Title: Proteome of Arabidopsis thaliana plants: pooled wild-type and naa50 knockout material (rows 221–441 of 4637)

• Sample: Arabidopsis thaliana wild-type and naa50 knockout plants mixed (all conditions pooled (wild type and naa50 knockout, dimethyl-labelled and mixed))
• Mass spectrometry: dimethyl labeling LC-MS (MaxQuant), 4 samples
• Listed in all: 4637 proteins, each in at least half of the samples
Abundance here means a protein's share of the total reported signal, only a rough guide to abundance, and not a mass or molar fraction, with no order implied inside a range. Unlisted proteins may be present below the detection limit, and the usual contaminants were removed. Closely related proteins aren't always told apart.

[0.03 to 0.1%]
• AAE3 – Oxalate--CoA ligase
• ACO1 – Aconitate hydratase 1
• ACT7 – Actin-7
• ADH2 – Alcohol dehydrogenase class-3
• ADK1 – Adenosine kinase 1
• AER – NADPH-dependent oxidoreductase 2-alkenal reductase
• ALAAT1 – Alanine aminotransferase 1, mitochondrial
• ALATS – Alanine--tRNA ligase
• ALDH11A3 – NADP-dependent glyceraldehyde-3-phosphate dehydrogenase
• ALDH2B4 – Aldehyde dehydrogenase family 2 member B4, mitochondrial
• ANN1 – Annexin D1
• AOR – NADPH-dependent alkenal/one oxidoreductase, chloroplastic
• APM1 – Aminopeptidase M1
• APS1 – Glucose-1-phosphate adenylyltransferase small subunit, chloroplastic
• APX3 – L-ascorbate peroxidase 3
• APXT – L-ascorbate peroxidase T, chloroplastic
• ARF1 – ADP-ribosylation factor 1
• AT1G03230.1
• At1g08880/At1g54690 – Probable histone H2AXa
• At1g09640 – Probable elongation factor 1-gamma 1
• At1g24360 – 3-oxoacyl-[acyl-carrier-protein] reductase, chloroplastic
• At1g26170 – ARM repeat superfamily protein
• At1g29880 – Glycine--tRNA ligase, mitochondrial 1
• At1g33590 – Leucine-rich repeat (LRR) family protein
• At1g53240 – Malate dehydrogenase 1, mitochondrial
• At1g56190 – Phosphoglycerate kinase 2, chloroplastic
• At1g71500 – PhotoSystem B protein 33
• At2g20420 – Succinate--CoA ligase [ADP-forming] subunit beta, mitochondrial
• At2g21390 – Coatomer subunit alpha-2
• At2g30620 – Histone H1.2
• At2g30930 – Expressed protein
• At2g45180 – At2g45180
• At3g20820 – Leucine-rich repeat-containing N-terminal plant-type domain-containing protein
• At3g47070 – Uncharacterized protein At3g47070
• AT3G47800.1
• At3g54400 – Peptidase A1 domain-containing protein
• At4g22485 – Bifunctional inhibitor/lipid-transfer protein/seed storage 2S albumin superfamily protein
• At4g34450 – Coatomer subunit gamma
• At5g02160 – (thale cress) hypothetical protein
• At5g07030 – Peptidase A1 domain-containing protein
• AT5G08050.1
• AT5G11200 – homolog of human UAP56 b
• AT5G13420.1 – transaldolase 2
• AT5G17170.1 – enhancer of sos3-1
• At5g20950 – Beta-D-glucan exohydrolase-like protein
• At5g28840 – GDP-mannose 3,5-epimerase
• AT5G38660 – ACCLIMATION OF PHOTOSYNTHESIS TO ENVIRONMENT
• AT5G44020.1
• At5g58330 – Malate dehydrogenase [NADP], chloroplastic
• AT5G62700.1 – tubulin beta chain 3
• ATPC – ATP synthase subunit gamma, mitochondrial
• atpE – ATP synthase epsilon chain, chloroplastic
• BCA4 – Beta carbonic anhydrase 4
• BGAL1 – Beta-galactosidase 1
• BGLU44 – Beta-glucosidase 44
• BOU – Mitochondrial carnitine/acylcarnitine carrier-like protein
• BRR2A – DExH-box ATP-dependent RNA helicase DExH12
• CAC3 – Acetyl-coenzyme A carboxylase carboxyl transferase subunit alpha, chloroplastic
• CARB – Carbamoyl phosphate synthase arginine-specific large chain, chloroplastic
• CBBY – CBBY-like protein
• CCD1 – Carotenoid 9,10(9',10')-cleavage dioxygenase 1
• CHLP – Geranylgeranyl diphosphate reductase, chloroplastic
• CLPR4 – ATP-dependent Clp protease proteolytic subunit-related protein 4, chloroplastic
• CNX1 – Calnexin homolog 1
• CP29B – RNA-binding protein CP29B, chloroplastic
• CPN20 – 20 kDa chaperonin, chloroplastic
• CRA1 – 12S seed storage protein CRA1
• CRC – 12S seed storage protein CRC
• CRT2 – Calreticulin-2
• CTIMC – Triosephosphate isomerase, cytosolic
• CURT1B – Protein CURVATURE THYLAKOID 1B, chloroplastic
• CYFBP – Fructose-1,6-bisphosphatase, cytosolic
• CYP74A – Allene oxide synthase, chloroplastic
• CYSC1 – Bifunctional L-3-cyanoalanine synthase/cysteine synthase C1, mitochondrial
• DGR2 – Protein DUF642 L-GALACTONO-1,4-LACTONE-RESPONSIVE GENE 2
• DIM – Delta(24)-sterol reductase
• DJ1A – Protein DJ-1 homolog A
• DPE2 – 4-alpha-glucanotransferase DPE2
• EBP1 – ERBB-3 BINDING PROTEIN 1
• ENODL2 – Early nodulin-like protein 2
• FBA3 – Fructose-bisphosphate aldolase 3, chloroplastic
• FFC – Signal recognition particle subunit SRP54, chloroplastic
• FQR1 – NAD(P)H dehydrogenase (quinone) FQR1
• FSD1 – Superoxide dismutase [Fe] 1, chloroplastic
• GAD2 – Glutamate decarboxylase 2
• GDPDL1 – Glycerophosphodiester phosphodiesterase GDPDL1
• GEP – Probable glutamyl endopeptidase, chloroplastic
• GLL23 – Inactive GDSL esterase/lipase-like protein 23
• GLYK – D-glycerate 3-kinase, chloroplastic
• GPX1 – Phospholipid hydroperoxide glutathione peroxidase 1, chloroplastic
• GRF1 – 14-3-3-like protein GF14 chi
• GRF10 – 14-3-3-like protein GF14 epsilon
• GRF3 – 14-3-3-like protein GF14 psi
• GRF9 – 14-3-3-like protein GF14 mu
• GRP3 – Glycine-rich protein 3
• GSA2 – Glutamate-1-semialdehyde 2,1-aminomutase 2, chloroplastic
• GSTF10 – Glutathione S-transferase F10
• GSTF7 – Glutathione S-transferase F7
• GWD1 – Alpha-glucan water dikinase 1, chloroplastic
• HCF244 – Protein HIGH CHLOROPHYLL FLUORESCENCE PHENOTYPE 244, chloroplastic
• HEMC – Porphobilinogen deaminase, chloroplastic
• HIR3 – Hypersensitive-induced response protein 3
• HSP70-14 – Heat shock 70 kDa protein 14
• HSP70-3 – Heat shock 70 kDa protein 3
• HSP70-7 – Heat shock 70 kDa protein 7, chloroplastic
• HTR4/At1g75600/At1g13370 – Histone H3.3
• KAS1 – 3-oxoacyl-[acyl-carrier-protein] synthase I, chloroplastic
• LAP1 – Leucine aminopeptidase 1
• LTA2 – Dihydrolipoyllysine-residue acetyltransferase component 4 of pyruvate dehydrogenase complex, chloroplastic
• LTPG1 – Non-specific lipid transfer protein GPI-anchored 1
• MDAR5 – Monodehydroascorbate reductase, chloroplastic/mitochondrial
• MET1 – Protein MET1, chloroplastic
• MOD1 – Enoyl-[acyl-carrier-protein] reductase [NADH], chloroplastic
• MPPalpha1 – Probable mitochondrial-processing peptidase subunit alpha-1, mitochondrial
• MPPbeta – Probable mitochondrial-processing peptidase subunit beta, mitochondrial
• MS2 – 5-methyltetrahydropteroyltriglutamate--homocysteine methyltransferase 2
• MTHFR1 – Methylenetetrahydrofolate reductase (NADH) 1
• NADP-ME2 – NADP-dependent malic enzyme 2
• NAI2 – TSA1-like protein
• NDK1 – Nucleoside diphosphate kinase 1
• NIA2 – Nitrate reductase [NADH] 2
• NIR1 – Ferredoxin--nitrite reductase, chloroplastic
• NIT1 – Nitrilase 1
• NIT2 – Nitrilase 2
• OASB – Cysteine synthase, chloroplastic/chromoplastic
• P5CSA – Delta-1-pyrroline-5-carboxylate synthase A
• PAE7 – Pectin acetylesterase 7
• PAP1 – Probable plastid-lipid-associated protein 1, chloroplastic
• PAP2 – Probable plastid-lipid-associated protein 2, chloroplastic
• PAP3 – Probable plastid-lipid-associated protein 3, chloroplastic
• PAP4 – Probable plastid-lipid-associated protein 4, chloroplastic
• PAP6 – Plastid-lipid-associated protein 6, chloroplastic
• PBP1 – PYK10-binding protein 1
• PDIL1-1 – Protein disulfide isomerase-like 1-1
• PDX11 – Pyridoxal 5'-phosphate synthase subunit PDX1.1
• PED1 – 3-ketoacyl-CoA thiolase 2, peroxisomal
• PGD1 – 6-phosphogluconate dehydrogenase, decarboxylating 1, chloroplastic
• PGDH1 – D-3-phosphoglycerate dehydrogenase 1, chloroplastic
• PGI1 – Glucose-6-phosphate isomerase 1, chloroplastic
• PHS2 – Alpha-glucan phosphorylase 2, cytosolic
• PLDALPHA1 – Phospholipase D alpha 1
• PORB – Protochlorophyllide reductase B, chloroplastic
• PRXIIE – Peroxiredoxin-2E, chloroplastic
• PSAE1 – Photosystem I reaction center subunit IV A, chloroplastic
• PSAE2 – Photosystem I reaction center subunit IV B, chloroplastic
• PSB27-1 – Photosystem II repair protein PSB27-H1, chloroplastic
• psbE – Cytochrome b559 subunit alpha
• PSBO2 – Oxygen-evolving enhancer protein 1-2, chloroplastic
• PSBQ2 – Oxygen-evolving enhancer protein 3-2, chloroplastic
• RAN1/RAN3/RAN2 – GTP-binding nuclear protein Ran-1
• RBG7 – Glycine-rich RNA-binding protein 7
• RGP2 – UDP-arabinopyranose mutase 2
• RPE – Ribulose-5-phosphate-3-epimerase, chloroplastic
• RPL10 – Large ribosomal subunit protein uL10c
• RPL10A – Large ribosomal subunit protein uL16z
• RPL11B/RPL11A – Large ribosomal subunit protein uL5y/uL5x/uL5w
• RPL12C/RPL12A – Large ribosomal subunit protein bL12cx
• RPL13AB – Large ribosomal subunit protein uL13y
• RPL13B – Large ribosomal subunit protein eL13z
• RPL14B – Large ribosomal subunit protein eL14y
• rpl16 – Large ribosomal subunit protein uL16c
• RPL17B – Large ribosomal subunit protein uL22y
• RPL18 – Large ribosomal subunit protein uL18c
• RPL18AB – Large ribosomal subunit protein eL20y
• RPL19A – Large ribosomal subunit protein eL19x
• rpl2-A – Large ribosomal subunit protein uL2cz/uL2cy
• RPL21 – Large ribosomal subunit protein bL21c
• RPL21E – Large ribosomal subunit protein eL21x/eL21w
• rpl22 – Large ribosomal subunit protein uL22c
• RPL22C – Large ribosomal subunit protein eL22y
• RPL23A – Large ribosomal subunit protein uL14x/uL14z/uL14y
• RPL24 – Large ribosomal subunit protein uL24c
• RPL24A – Large ribosomal subunit protein eL24z
• RPL26A – Large ribosomal subunit protein uL24z
• RPL27AB/RPL27AC – Large ribosomal subunit protein uL15y
• RPL27B – Large ribosomal subunit protein eL27y
• RPL32A – Large ribosomal subunit protein eL32z
• RPL34A – Large ribosomal subunit protein eL34z
• RPL36AA – Large ribosomal subunit protein eL42z/eL42y
• RPL36C – Large ribosomal subunit protein eL36x
• RPL37AC – Large ribosomal subunit protein eL43y
• RPL4 – Large ribosomal subunit protein uL4c
• RPL4D – Large ribosomal subunit protein uL4y
• RPL6A – Large ribosomal subunit protein eL6z
• RPL7B – Large ribosomal subunit protein uL30y
• RPP0B/RPP0A – Large ribosomal subunit protein uL10y
• RPS1 – Small ribosomal subunit protein bS1c
• RPS10C – Small ribosomal subunit protein eS10x
• RPS12A – Small ribosomal subunit protein eS12z
• RPS15AA – Small ribosomal subunit protein uS8z/uS8w
• RPS16-1 – Small ribosomal subunit protein bS16cy
• RPS17 – Small ribosomal subunit protein uS17c
• RPS18A – Small ribosomal subunit protein uS13z/uS13y/uS13x
• RPS19A – Small ribosomal subunit protein eS19z
• RPS20 – Small ribosomal subunit protein bS20c
• RPS25B – Small ribosomal subunit protein eS25y
• RPS2B/RPS2A/RPS2D – Small ribosomal subunit protein uS5y/uS5u/uS5v
• rps4 – Small ribosomal subunit protein uS4c
• rps7-A – Small ribosomal subunit protein uS7cz/uS7cy
• RPS9 – Small ribosomal subunit protein uS9c
• RPS9B – Small ribosomal subunit protein uS4z
• SHM4 – Serine hydroxymethyltransferase 4
• SIR – Assimilatory sulfite reductase (ferredoxin), chloroplastic
• STR4 – Rhodanese-like domain-containing protein 4, chloroplastic
• TCTP1 – Translationally-controlled tumor protein 1
• THFS – Formate--tetrahydrofolate ligase
• TIC62 – Protein TIC 62, chloroplastic
• TIF3A1 – Eukaryotic translation initiation factor 3 subunit A
• TIG – Trigger factor-like protein TIG, Chloroplastic
• TIM – Triosephosphate isomerase, chloroplastic
• TRX3 – Thioredoxin H3
• UGP1 – UTP--glucose-1-phosphate uridylyltransferase 1
• VHA-a3 – V-type proton ATPase subunit a3
• VHA-C – V-type proton ATPase subunit C
• VHA-D – V-type proton ATPase subunit D
• VHA-E1 – V-type proton ATPase subunit E1
• VHA-H – V-type proton ATPase subunit H
• VIPP1 – Membrane-associated protein VIPP1, chloroplastic
• XYL1 – Alpha-xylosidase 1
• XYLA – Xylose isomerase
• YchF1 – Obg-like ATPase 1